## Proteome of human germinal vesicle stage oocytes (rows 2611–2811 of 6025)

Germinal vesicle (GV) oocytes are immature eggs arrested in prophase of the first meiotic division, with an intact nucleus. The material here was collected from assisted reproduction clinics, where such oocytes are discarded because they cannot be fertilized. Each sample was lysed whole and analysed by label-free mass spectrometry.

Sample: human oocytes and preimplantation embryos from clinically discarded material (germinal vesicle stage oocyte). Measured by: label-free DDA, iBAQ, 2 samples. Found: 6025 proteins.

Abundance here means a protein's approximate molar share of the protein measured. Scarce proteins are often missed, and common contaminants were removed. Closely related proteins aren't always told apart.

gene,protein,share (ppm),seen_in
CLIC1,Chloride intracellular channel protein 1,8.1,1/2
THOP1,Thimet oligopeptidase,8,2/2
PDPK1/PDPK2P,3-phosphoinositide-dependent protein kinase 1,8,2/2
GIPC1,PDZ domain-containing protein GIPC1,8,2/2
CAMKK1,Calcium/calmodulin-dependent protein kinase kinase 1,8,2/2
IMPDH1,Inosine-5'-monophosphate dehydrogenase 1,8,2/2
CYFIP1,Cytoplasmic FMR1-interacting protein 1,8,2/2
DSP,Desmoplakin,8,2/2
CTSH,Pro-cathepsin H,8,2/2
RBMX,"RNA-binding motif protein, X chromosome",8,2/2
SELENOI,Ethanolaminephosphotransferase 1,7.9,2/2
FBXO27,F-box only protein 27,7.9,2/2
MYBBP1A,Myb-binding protein 1A,7.9,2/2
PPP1CB,Serine/threonine-protein phosphatase PP1-beta catalytic subunit,7.9,2/2
VMA22,Vacuolar ATPase assembly protein VMA22,7.9,1/2
DFFB,DNA fragmentation factor subunit beta,7.9,2/2
MKRN2,E3 ubiquitin-protein ligase makorin-2,7.9,2/2
NUP214,Nuclear pore complex protein Nup214,7.9,2/2
DENND5A,DENN domain-containing protein 5A,7.9,2/2
RIMKLA,N-acetylaspartylglutamate synthase A,7.8,2/2
CCNT1,Cyclin-T1,7.8,1/2
ARL8A,ADP-ribosylation factor-like protein 8A,7.8,2/2
UBN2,Ubinuclein-2,7.8,2/2
UFD1,Ubiquitin recognition factor in ER-associated degradation protein 1,7.8,1/2
SPAG9,C-Jun-amino-terminal kinase-interacting protein 4,7.8,2/2
PPCDC,Phosphopantothenoylcysteine decarboxylase,7.8,2/2
GRN,Progranulin,7.8,2/2
GPR89B/GPR89A,Golgi pH regulator B,7.8,2/2
AP3S1,AP-3 complex subunit sigma-1,7.8,1/2
UNC13B,Protein unc-13 homolog B,7.8,2/2
PPHLN1,Periphilin-1,7.7,2/2
SS18,Protein SSXT,7.7,1/2
DRG2,Developmentally-regulated GTP-binding protein 2,7.7,2/2
MTOR,Serine/threonine-protein kinase mTOR,7.7,2/2
SLC25A24,Mitochondrial adenyl nucleotide antiporter SLC25A24,7.7,2/2
LDLRAP1,Low density lipoprotein receptor adapter protein 1,7.7,2/2
FIP1L1,Pre-mRNA 3'-end-processing factor FIP1,7.7,2/2
VPS18,Vacuolar protein sorting-associated protein 18 homolog,7.7,2/2
ATG7,Ubiquitin-like modifier-activating enzyme ATG7,7.7,2/2
AGAP3,"Arf-GAP with GTPase, ANK repeat and PH domain-containing protein 3",7.7,2/2
TM9SF3,Transmembrane 9 superfamily member 3,7.7,2/2
NMT1,Glycylpeptide N-tetradecanoyltransferase 1,7.7,2/2
NOL12,Nucleolar protein 12,7.7,1/2
NEPRO,Nucleolus and neural progenitor protein,7.7,2/2
SRP72,Signal recognition particle subunit SRP72,7.6,2/2
TWF2,Twinfilin-2,7.6,2/2
CBR1,Carbonyl reductase [NADPH] 1,7.6,2/2
NHSL3,NHS-like protein 3,7.6,2/2
SNRPA,U1 small nuclear ribonucleoprotein A,7.6,2/2
NCKIPSD,NCK-interacting protein with SH3 domain,7.6,2/2
EXOSC6,Exosome complex component MTR3,7.6,2/2
COA1,Cytochrome c oxidase assembly factor 1 homolog,7.6,2/2
ZSCAN2,Zinc finger and SCAN domain-containing protein 2,7.6,2/2
HENMT1,Small RNA 2'-O-methyltransferase,7.6,2/2
TRMT10A,tRNA methyltransferase 10 homolog A,7.5,2/2
GSKIP,GSK3B-interacting protein,7.5,2/2
NNT,"NAD(P) transhydrogenase, mitochondrial",7.5,2/2
DEK,Protein DEK,7.5,2/2
CLU,Clusterin,7.5,2/2
POFUT1,GDP-fucose protein O-fucosyltransferase 1,7.5,2/2
IKBIP,Inhibitor of nuclear factor kappa-B kinase-interacting protein,7.5,2/2
MRRF,"Ribosome-recycling factor, mitochondrial",7.5,2/2
FDPS,Farnesyl pyrophosphate synthase,7.5,2/2
PARN,Poly(A)-specific ribonuclease PARN,7.5,2/2
PRXL2B,Prostamide/prostaglandin F synthase,7.5,2/2
PNO1,RNA-binding protein PNO1,7.5,2/2
NT5C2,Cytosolic purine 5'-nucleotidase,7.5,2/2
ZHX2,Zinc fingers and homeoboxes protein 2,7.5,2/2
PLPBP,Pyridoxal phosphate homeostasis protein,7.5,2/2
MRPS22,Small ribosomal subunit protein mS22,7.5,2/2
LRIF1,Ligand-dependent nuclear receptor-interacting factor 1,7.4,2/2
NDUFS6,"NADH dehydrogenase [ubiquinone] iron-sulfur protein 6, mitochondrial",7.4,2/2
MRPL50,Large ribosomal subunit protein mL50,7.4,1/2
TIMM23/TIMM23B,Mitochondrial import inner membrane translocase subunit Tim23,7.4,2/2
RRBP1,Ribosome-binding protein 1,7.4,2/2
GYS1,"Glycogen [starch] synthase, muscle",7.4,2/2
BRAP,BRCA1-associated protein,7.4,2/2
CCAR2,Cell cycle and apoptosis regulator protein 2,7.4,2/2
MAP2K6,Dual specificity mitogen-activated protein kinase kinase 6,7.4,2/2
RNF214,RING finger protein 214,7.4,2/2
TBCCD1,TBCC domain-containing protein 1,7.4,2/2
MARCHF5,E3 ubiquitin-protein ligase MARCHF5,7.4,2/2
PPP1R35,Protein phosphatase 1 regulatory subunit 35,7.4,2/2
CTBP1,C-terminal-binding protein 1,7.4,2/2
CTBP2,C-terminal-binding protein 2,7.3,2/2
SWAP70,Switch-associated protein 70,7.3,2/2
COMMD7,COMM domain-containing protein 7,7.3,2/2
WASL,Actin nucleation-promoting factor WASL,7.3,2/2
PIKFYVE,1-phosphatidylinositol 3-phosphate 5-kinase,7.3,2/2
TBC1D13,TBC1 domain family member 13,7.3,2/2
AKAP12,A-kinase anchor protein 12,7.3,2/2
TIMM17B,Mitochondrial import inner membrane translocase subunit Tim17-B,7.3,1/2
TMPRSS2,Transmembrane protease serine 2,7.3,2/2
IGBP1,Immunoglobulin-binding protein 1,7.3,2/2
NME7,Nucleoside diphosphate kinase homolog 7,7.2,2/2
GNA11,Guanine nucleotide-binding protein subunit alpha-11,7.2,1/2
FN3K,Fructosamine-3-kinase,7.2,2/2
PAPOLA,Poly(A) polymerase alpha,7.2,2/2
VWA8,von Willebrand factor A domain-containing protein 8,7.2,2/2
UBR4,E3 ubiquitin-protein ligase UBR4,7.2,2/2
CCDC91,Coiled-coil domain-containing protein 91,7.2,1/2
ACP5,Tartrate-resistant acid phosphatase type 5,7.2,2/2
MAP2K4,Dual specificity mitogen-activated protein kinase kinase 4,7.2,2/2
RBM10,RNA-binding protein 10,7.1,2/2
GAB2,GRB2-associated-binding protein 2,7.1,2/2
SSB,Lupus La protein,7.1,2/2
MED23,Mediator of RNA polymerase II transcription subunit 23,7.1,2/2
DMAP1,DNA methyltransferase 1-associated protein 1,7.1,2/2
MTMR12,Myotubularin-related protein 12,7.1,2/2
SERAC1,Protein SERAC1,7.1,2/2
ARPC1A,Actin-related protein 2/3 complex subunit 1A,7.1,2/2
C1orf198,Uncharacterized protein C1orf198,7.1,2/2
SMPDL3B,Acid sphingomyelinase-like phosphodiesterase 3b,7.1,2/2
RBM12,RNA-binding protein 12,7.1,2/2
WASHC2C,WASH complex subunit 2C,7.1,2/2
APP,Amyloid-beta precursor protein,7.1,2/2
CSNK2A2,Casein kinase II subunit alpha',7,2/2
HECTD1,E3 ubiquitin-protein ligase HECTD1,7,2/2
TAF10,Transcription initiation factor TFIID subunit 10,7,1/2
SGPL1,Sphingosine-1-phosphate lyase 1,7,2/2
SUPT16H,FACT complex subunit SPT16,7,2/2
ATG4A,Cysteine protease ATG4A,7,2/2
BBS1,BBSome complex member BBS1,7,2/2
FHIP2B,FHF complex subunit HOOK-interacting protein 2B,7,2/2
RARG,Retinoic acid receptor gamma,7,2/2
PRPF8,Pre-mRNA-processing-splicing factor 8,7,2/2
CLPTM1,Putative lipid scramblase CLPTM1,7,2/2
UXT,Protein UXT,7,2/2
GAPVD1,GTPase-activating protein and VPS9 domain-containing protein 1,7,2/2
IQGAP1,Ras GTPase-activating-like protein IQGAP1,7,2/2
TBC1D9B,TBC1 domain family member 9B,7,2/2
BOK,Bcl-2-related ovarian killer protein,7,2/2
DTWD1,tRNA-uridine aminocarboxypropyltransferase 1,7,2/2
KPNA1,Importin subunit alpha-5,7,2/2
ABCF3,ATP-binding cassette sub-family F member 3,7,2/2
VPS33B,Vacuolar protein sorting-associated protein 33B,7,2/2
MRPL49,Large ribosomal subunit protein mL49,6.9,2/2
TUBGCP4,Gamma-tubulin complex component 4,6.9,2/2
SLC25A39,Mitochondrial glutathione transporter SLC25A39,6.9,2/2
BLOC1S2,Biogenesis of lysosome-related organelles complex 1 subunit 2,6.9,2/2
RFC4,Replication factor C subunit 4,6.9,2/2
GTF2B,Transcription initiation factor IIB,6.9,2/2
ARL6,ADP-ribosylation factor-like protein 6,6.9,1/2
FLOT1,Flotillin-1,6.9,2/2
ANKLE2,Ankyrin repeat and LEM domain-containing protein 2,6.9,2/2
OXNAD1,Oxidoreductase NAD-binding domain-containing protein 1,6.9,2/2
CEP85,Centrosomal protein of 85 kDa,6.8,2/2
SMC1A,Structural maintenance of chromosomes protein 1A,6.8,2/2
DDX21,Nucleolar RNA helicase 2,6.8,2/2
MACROH2A2,Core histone macro-H2A.2,6.8,2/2
ACTN3,Alpha-actinin-3,6.8,2/2
DGLUCY,"D-glutamate cyclase, mitochondrial",6.8,2/2
RANGRF,Ran guanine nucleotide release factor,6.8,2/2
SMAD2,Mothers against decapentaplegic homolog 2,6.8,2/2
C1orf226,Uncharacterized protein C1orf226,6.8,2/2
ADAM10,Disintegrin and metalloproteinase domain-containing protein 10,6.8,2/2
PRRC2A,Protein PRRC2A,6.8,2/2
IFT27,Intraflagellar transport protein 27 homolog,6.8,2/2
VPS35L,VPS35 endosomal protein-sorting factor-like,6.8,2/2
MAPK7,Mitogen-activated protein kinase 7,6.8,2/2
DBT,"Lipoamide acyltransferase component of branched-chain alpha-keto acid dehydrogenase complex, mitochondrial",6.8,2/2
ZSCAN10,Zinc finger and SCAN domain-containing protein 10,6.8,2/2
FNDC3B,Fibronectin type III domain-containing protein 3B,6.7,2/2
GOLGA5,Golgin subfamily A member 5,6.7,2/2
MYO5B,Unconventional myosin-Vb,6.7,2/2
SYVN1,E3 ubiquitin-protein ligase synoviolin,6.7,1/2
CACHD1,VWFA and cache domain-containing protein 1,6.7,2/2
MAU2,MAU2 chromatid cohesion factor homolog,6.7,1/2
RRM2,Ribonucleoside-diphosphate reductase subunit M2,6.7,2/2
S100A9,Protein S100-A9,6.7,1/2
GNB2,Guanine nucleotide-binding protein G(I)/G(S)/G(T) subunit beta-2,6.7,2/2
SNRPD1,Small nuclear ribonucleoprotein Sm D1,6.7,1/2
TNPO3,Transportin-3,6.7,2/2
REPS2,RalBP1-associated Eps domain-containing protein 2,6.7,2/2
FKBP15,FK506-binding protein 15,6.7,2/2
PRORP,Mitochondrial ribonuclease P catalytic subunit,6.7,2/2
KLC3,Kinesin light chain 3,6.7,2/2
CTNNB1,Catenin beta-1,6.7,2/2
PDCD10,Programmed cell death protein 10,6.6,2/2
TFB2M,"Dimethyladenosine transferase 2, mitochondrial",6.6,2/2
IRGQ,Immunity-related GTPase family Q protein,6.6,2/2
LRCH3,DISP complex protein LRCH3,6.6,2/2
FUOM,Fucose mutarotase,6.6,2/2
PUDP,Pseudouridine-5'-phosphatase,6.6,2/2
SQLE,Squalene monooxygenase,6.6,2/2
MFN2,Mitofusin-2,6.6,2/2
PEX11B,Peroxisomal membrane protein 11B,6.6,2/2
LAMTOR2,Ragulator complex protein LAMTOR2,6.6,2/2
VPS37A,Vacuolar protein sorting-associated protein 37A,6.6,2/2
ANTKMT,Adenine nucleotide translocase lysine N-methyltransferase,6.6,2/2
SLC26A6,Solute carrier family 26 member 6,6.6,2/2
CUL4B,Cullin-4B,6.6,2/2
COASY,Bifunctional coenzyme A synthase,6.6,2/2
PSMD9,26S proteasome non-ATPase regulatory subunit 9,6.6,2/2
NME3,Nucleoside diphosphate kinase 3,6.6,2/2
COG3,Conserved oligomeric Golgi complex subunit 3,6.5,2/2
VPS52,Vacuolar protein sorting-associated protein 52 homolog,6.5,2/2
OSBPL10,Oxysterol-binding protein-related protein 10,6.5,2/2
CYP2S1,Cytochrome P450 2S1,6.5,2/2
NCKAP1,Nck-associated protein 1,6.5,2/2
PKP3,Plakophilin-3,6.5,2/2